== Mus musculus Lypla2 Acyl-protein thioesterase 2 [Q9WTL7] (entries 1 to 187 of 375) ==

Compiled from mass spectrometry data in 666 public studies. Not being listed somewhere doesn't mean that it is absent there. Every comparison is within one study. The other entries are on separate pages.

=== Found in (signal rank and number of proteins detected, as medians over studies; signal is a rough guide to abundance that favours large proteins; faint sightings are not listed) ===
- primary neurons [#580 of 9200 (1 study)]
- CD4+ T cells [#560 of 6600 (8 studies, middle half 520 to 1200)]
- peritoneal mast cells [#480 of 4700 (1 study)]
- hippocampal CA pyramidal cell layer [#510 of 3800 (1 study)]
- marginal zone B cells [#610 of 4900 (1 study)]
- splenic marginal zone B cells [#610 of 4900 (1 study)]
- preosteoclasts [#710 of 5600 (1 study)]
- γδT17 cells [#770 of 6100 (1 study)]
- liver sinusoidal endothelial cells [#830 of 6500 (1 study)]
- Hoxb8-derived macrophages [#740 of 5100 (2 studies, 550 to 920)]
- NSC-34 cells [#880 of 6300 (1 study)]
- pancreatic cancer organoids [#810 of 5100 (1 study)]
- thalamus [#1100 of 8800 (1 study)]
- dentate gyrus granule cell layer [#740 of 3700 (1 study)]
- thymus [#1100 of 7800 (3 studies, 1000 to 3400)]
- MII oocytes [#900 of 5200 (3 studies, 790 to 970)]
- spinal cord [#720 of 3400 (4 studies, 670 to 960)]
- Hoxb8-derived neutrophils [#780 of 3900 (1 study)]
- AML cells [#940 of 5600 (1 study)]
- peritoneal macrophages [#1000 of 6800 (1 study)]
- pelvis [#990 of 6100 (1 study)]
- calvaria [#850 of 4600 (1 study)]
- iKras PDAC cells [#920 of 5100 (1 study)]
- forearm bone [#1000 of 6400 (1 study)]
- intestinal crypts [#840 of 4100 (1 study)]
- spleen T cells [#760 of 3300 (1 study)]
- activated B cells [#1200 of 7800 (2 studies, 810 to 1600)]
- Paneth cells [#900 of 4600 (1 study)]
- hypothalamus [#840 of 3900 (9 studies, middle half 680 to 870)]
- nucleus accumbens [#820 of 3600 (2 studies, 660 to 970)]
- Paneth cells (Mus musculus with Salmonella enterica) [#920 of 4600 (1 study)]
- BMA3.1A7 cells [#1000 of 5500 (1 study)]
- tendon [#670 of 2300 (1 study)]
- pancreatic islets [#1000 of 5500 (5 studies, 740 to 1400)]
- microglia [#1100 of 6100 (8 studies, middle half 990 to 1800)]
- renal proximal tubule cells [#640 of 2000 (1 study)]
- bone marrow [#730 of 2600 (3 studies, 620 to 1100)]
- rectus femoris muscle [#740 of 2700 (1 study)]
- alveolar macrophages [#910 of 4000 (1 study)]
- bone marrow monocytes [#930 of 4100 (1 study)]
- type II pneumocytes [#600 of 1600 (1 study)]
- peripheral nerve [#810 of 2900 (1 study)]
- femur [#1200 of 6200 (1 study)]
- skin [#1100 of 5500 (2 studies, 1100 to 1200)]
- pancreatic epithelial cells [#1100 of 5400 (1 study)]
- embryo [#1100 of 5400 (2 studies, 780 to 1500)]
- hippocampal neurons [#1300 of 7300 (2 studies, 1000 to 1600)]
- striatum [#1200 of 5700 (7 studies, 580 to 2000)]
- embryonic cerebral cortex [#1200 of 6200 (2 studies)]
- 4-cell embryo [#940 of 3600 (2 studies, 900 to 970)]
- natural killer cells [#1100 of 4600 (2 studies, 770 to 1300)]
- CD8+ T cells [#1300 of 6500 (14 studies, middle half 860 to 1600)]
- stomach [#1400 of 8000 (2 studies, 1300 to 1500)]
- spermatogonia [#1200 of 5900 (2 studies, 1000 to 1400)]
- late 2-cell embryo [#1100 of 5200 (2 studies, 840 to 1400)]
- peritoneal exudate cells [#1100 of 4700 (1 study)]
- quadriceps muscle [#1100 of 4200 (2 studies, 940 to 1200)]
- 8-cell embryo [#1000 of 3900 (2 studies, 940 to 1100)]
- intestine [#1400 of 7600 (3 studies, 1400 to 1700)]
- bone marrow inflammatory monocytes [#1300 of 6700 (1 study)]
- preMegE bone marrow progenitors [#1100 of 4200 (1 study)]
- immortalized bone marrow-derived macrophages [#1100 of 4400 (5 studies, 940 to 2100)]
- cerebellum [#1200 of 5500 (9 studies, middle half 1000 to 1200)]
- ventral tegmental area [#940 of 3200 (1 study)]
- oocytes and preimplantation embryos [#850 of 2600 (1 study)]
- Ba/F3 cells [#1200 of 4900 (3 studies, 1000 to 1500)]
- cortex [#1100 of 4200 (3 studies, 900 to 1800)]
- sublingual gland [#1000 of 3900 (1 study)]
- corpus callosum [#1200 of 5100 (2 studies)]
- proximal colon [#1300 of 5900 (1 study)]
- hippocampal graft (Homo sapiens with Mus musculus) [#1500 of 7600 (1 study)]
- Neuro-2a cells [#1400 of 6900 (3 studies, 1100 to 1800)]
- retina [#1100 of 4500 (12 studies, middle half 1100 to 1700)]
- hippocampus [#1100 of 4100 (45 studies, middle half 840 to 1400)]
- spleen [#1400 of 6100 (11 studies, middle half 1100 to 1400)]
- B cells [#1400 of 6000 (3 studies, 830 to 1700)]
- synovial fluid cells [#980 of 3100 (1 study)]
- late 1-cell embryo [#1300 of 5200 (2 studies, 1000 to 1500)]
- cytotoxic T cells [#1400 of 6600 (5 studies, 1100 to 1700)]
- prefrontal cortex [#1300 of 5600 (4 studies, 1100 to 1600)]
- leukemia stem cells [#1400 of 6100 (2 studies, 1000 to 1800)]
- RAW264.7 cells [#1300 of 5300 (3 studies, 1000 to 1700)]
- anterior presomitic mesoderm [#1600 of 7500 (1 study)]
- cortical neurons [#1300 of 5200 (8 studies, middle half 1100 to 1500)]
- mini-oocytes [#1400 of 6000 (1 study)]
- neural stem cells [#1100 of 3600 (4 studies, 690 to 1700)]
- somites [#1600 of 7500 (1 study)]
- cultured hippocampal neurons [#1200 of 4400 (1 study)]
- bone marrow-derived macrophages [#1100 of 3600 (13 studies, middle half 950 to 1400)]
- activated splenocytes [#1300 of 5000 (1 study)]
- pancreas [#1600 of 7400 (2 studies, 1400 to 1900)]
- splenic CD4+ T cells [#770 of 1700 (1 study)]
- posterior presomitic mesoderm [#1600 of 7400 (1 study)]
- cortico-hippocampal neurons [#1200 of 3800 (1 study)]
- cortical neurons (Mus musculus with West Nile virus) [#1300 of 4800 (1 study)]
- gastrocnemius muscle [#1200 of 3800 (4 studies, 830 to 1700)]
- neural retina [#1500 of 6200 (2 studies)]
- B16-F10 cells [#1600 of 7400 (1 study)]
- reprogrammed hepatocytes [#1200 of 3800 (1 study)]
- glomeruli [#1900 of 9700 (1 study)]
- lung [#1400 of 5700 (17 studies, middle half 1100 to 2300)]
- J774A.1 cells [#1500 of 5900 (1 study)]
- head [#1500 of 5800 (1 study)]
- jejunum [#1600 of 6700 (2 studies, 1500 to 1600)]
- T-cell blasts [#1200 of 4100 (1 study)]
- distal colon [#1500 of 6000 (1 study)]
- hematopoietic progenitor cells [#1600 of 6600 (1 study)]
- brain [#1300 of 4700 (42 studies, middle half 930 to 1700)]
- lymph node T cells [#1600 of 7000 (1 study)]
- retinal progenitor cells [#1400 of 4700 (1 study)]
- monocytic MDSCs [#850 of 1900 (1 study)]
- IMG microglial cells [#1700 of 7700 (2 studies, 1700 to 1800)]
- intestinal epithelial cells [#1700 of 7300 (1 study)]
- embryo head [#1700 of 7400 (1 study)]
- neocortex [#1400 of 5100 (1 study)]
- cerebral cortex [#1400 of 5000 (13 studies, middle half 1200 to 1500)]
- bone marrow-derived macrophages (Mus musculus with Mycobacterium avium) [#920 of 2100 (1 study)]
- pancreatic cancer cells [#1700 of 7100 (1 study)]
- morula [#1300 of 4300 (2 studies)]
- frontal cortex [#1300 of 4200 (3 studies, 900 to 2200)]
- activated T cells [#950 of 2300 (1 study)]
- extensor digitorum longus muscle [#1200 of 3400 (2 studies, 1100 to 1200)]
- mIMCD3 cells [#1500 of 5400 (1 study)]
- macrophages [#1500 of 5500 (2 studies, 1400 to 1700)]
- C2C12 cells [#1600 of 6100 (2 studies)]
- reticulocytes [#920 of 2000 (1 study)]
- MH22a cells [#1600 of 6300 (1 study)]
- 2-cell embryo [#890 of 1800 (2 studies, 850 to 930)]
- lung neutrophils [#1300 of 4000 (2 studies, 900 to 1700)]
- Hoxb8 progenitor cells [#1400 of 4800 (1 study)]
- naive CD8+ T cells [#1400 of 4700 (2 studies, 770 to 2100)]
- blood progenitor cells [#1900 of 8300 (1 study)]
- soleus muscle [#1400 of 4500 (6 studies, 840 to 3000)]
- olfactory bulb [#1300 of 3600 (3 studies, 920 to 1300)]
- 1-cell embryo [#940 of 2000 (2 studies, 930 to 950)]
- diaphragm [#1600 of 6100 (1 study)]
- cecum [#1400 of 4200 (1 study)]
- skeletal muscle [#1300 of 3500 (12 studies, middle half 1100 to 1800)]
- preCFU-E bone marrow progenitors [#1400 of 4400 (1 study)]
- T cells [#1500 of 5100 (4 studies, 340 to 1900)]
- submandibular gland [#1300 of 3900 (1 study)]
- bone marrow-derived dendritic cells [#1200 of 2900 (2 studies, 910 to 1400)]
- kidney glomerulus [#2000 of 8800 (1 study)]
- bone marrow pro/pre-B cells [#1400 of 4200 (1 study)]
- cultured microglia [#1900 of 7000 (1 study)]
- sciatic nerve [#1600 of 5500 (6 studies, 1400 to 2500)]
- LM3 cells [#1700 of 5800 (1 study)]
- naive CD4+ T cells [#1400 of 3800 (2 studies, 680 to 2100)]
- spermatocytes [#1900 of 7000 (1 study)]
- forepaw [#1300 of 3500 (1 study)]
- 3T3-L1 adipocytes [#1200 of 3000 (1 study)]
- intestinal organoids [#1500 of 4600 (3 studies, 1400 to 2100)]
- glomerulus [#1800 of 6200 (4 studies, 1300 to 2100)]
- epididymal white adipose tissue [#1700 of 5500 (4 studies, 1300 to 2200)]
- Th17 cells [#1600 of 4600 (2 studies, 890 to 2200)]
- subcutaneous white adipose tissue [#1900 of 6900 (2 studies, 1700 to 2200)]
- osteoclasts [#1400 of 3400 (1 study)]
- metaphase II oocytes [#940 of 1600 (1 study)]
- gonadal white adipocytes [#2000 of 7600 (1 study)]
- prostate [#1300 of 3100 (2 studies, 1100 to 1500)]
- saliva [#1200 of 2700 (1 study)]
- full-grown oocytes [#1300 of 3200 (2 studies, 770 to 1900)]
- lens [#1300 of 3100 (2 studies, 1200 to 1400)]
- right ventricle [#1700 of 4800 (4 studies, 1300 to 2600)]
- splenic red pulp macrophages [#1900 of 6400 (1 study)]
- Th2 cells [#2000 of 7200 (2 studies, 1100 to 3000)]
- RAW264.7 cells (Mus musculus with Streptococcus suis) [#1300 of 2800 (1 study)]
- germinal vesicle oocytes [#1500 of 3800 (2 studies, 910 to 2000)]
- primary hepatocytes [#1700 of 4900 (2 studies, 1400 to 2000)]
- ileum [#1900 of 6100 (1 study)]
- colon [#1500 of 3700 (10 studies, middle half 1300 to 1600)]
- liver [#1800 of 4900 (77 studies, middle half 1300 to 2100)]
- blood basophils [#1500 of 3700 (1 study)]
- heart left ventricle [#1600 of 4200 (3 studies, 1600 to 3500)]
- neural progenitor cells [#1700 of 4600 (2 studies, 770 to 2700)]
- muscle [#1500 of 3500 (2 studies, 1400 to 1600)]
- cortical astrocytes [#2100 of 6500 (1 study)]
- bone marrow neutrophils [#1600 of 4000 (3 studies, 500 to 1900)]
- kidney [#1900 of 5200 (22 studies, middle half 1600 to 2400)]
- BV-2 cells [#2000 of 6100 (4 studies, 850 to 2800)]
- aorta [#1500 of 3400 (2 studies, 1300 to 1700)]
- left ventricle [#1800 of 4700 (6 studies, 1300 to 2600)]
- left atrium [#1900 of 5500 (1 study)]
- heart [#1700 of 4200 (22 studies, middle half 1300 to 2100)]
- mammary tumor cells [#1400 of 2800 (2 studies, 1300 to 1500)]
- ventral mesencephalon [#1000 of 1500 (1 study)]
- Hepa 1-6 cells [#2100 of 6100 (2 studies, 1400 to 2700)]